Nondiscriminating glutamyl-tRNA synthetase EARS2, mitochondrial (EARS2), Gallus gallus

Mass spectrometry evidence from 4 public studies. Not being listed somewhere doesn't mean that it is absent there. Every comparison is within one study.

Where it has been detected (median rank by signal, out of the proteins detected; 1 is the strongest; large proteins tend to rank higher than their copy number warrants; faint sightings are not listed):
DT40 cells — rank 2400 of 6100 (1 study)
liver — rank 3300 of 5300 (1 study)
midbrain — rank 3800 of 5800 (1 study)

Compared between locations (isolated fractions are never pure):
Gallus gallus embryo cells; migrasomes (trypsin) vs cell body: 1.6x higher (n=2)